RPL28 – Large ribosomal subunit protein bL28c in Arabidopsis thaliana

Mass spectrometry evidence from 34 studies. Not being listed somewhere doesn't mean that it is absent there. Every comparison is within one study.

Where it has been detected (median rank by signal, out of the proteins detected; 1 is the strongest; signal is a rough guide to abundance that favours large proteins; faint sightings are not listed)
whole plant  no. 870 of 4600 (5 studies, 190 to 1800)
rosette  no. 800 of 3800 (3 studies, 240 to 980)
shoot  no. 1300 of 4100 (4 studies, 450 to 2800)
leaf  no. 1100 of 3000 (8 studies, middle half 1000 to 1400)
seedling  no. 1300 of 4100 (12 studies, middle half 800 to 2200)
seedling (Arabidopsis thaliana with Actinacidiphila bryophytorum)  no. 1400 of 2400 (1 study)
seedling (Arabidopsis thaliana with Actinacidiphila cocklensis)  no. 1600 of 2400 (1 study)
seed  no. 4200 of 7800 (1 study)

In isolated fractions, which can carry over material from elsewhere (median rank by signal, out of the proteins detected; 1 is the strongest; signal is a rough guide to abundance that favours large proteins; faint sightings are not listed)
seed, monosomes  no. 410 of 6300 (1 study)
chloroplasts  no. 880 of 3700 (1 study)

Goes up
imbibed (48 h) vs freshly harvested seeds, polysomal fraction — seeds of Arabidopsis thaliana accession Col-0 — 14x (n=3)
clpc1 mutant vs wild type — seedlings of Arabidopsis thaliana Col-0 — 1.8x (n=3)

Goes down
lincomycin vs untreated, in Col-0 — 6-day-old Arabidopsis thaliana Col-0 seedlings — quantified only in Col-0 control (n=3)
lincomycin vs untreated, in gun1-102 mutant — 6-day-old Arabidopsis thaliana gun1-102 mutant seedlings — quantified only in gun1 control (n=3)
var1-1 mutant vs wild type, under cold stress at 12 °C — whole Arabidopsis thaliana plants — 2.5x (n=3)
nitrogen starvation vs control with nitrogen — Arabidopsis thaliana Col-0 plants — 3.7x (n=4)
nitrogen starvation vs control with nitrogen, in atg5 knockout — Arabidopsis thaliana plants — 5.4x (n=4)
nitrogen starvation vs control with nitrogen, in atg7 knockout — Arabidopsis thaliana plants — 6.2x (n=4)
nitrogen starvation vs control with nitrogen, in atg8 nine-gene mutant — Arabidopsis thaliana plants — 4.9x (n=4)

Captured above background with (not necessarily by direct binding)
SPL-GFP anti-GFP pull-down vs input — anti-GFP pull-downs from nuclear extracts of induced inflorescences of Arabidopsis thaliana pSPL:SPL-GFP pAP1:AP1-GR ap1 cal plants at 9 days after induction vs nuclear extracts of induced inflorescences of Arabidopsis thaliana pSPL:SPL-GFP pAP1:AP1-GR ap1 cal plants at 9 days after induction — 3.6x (n=4)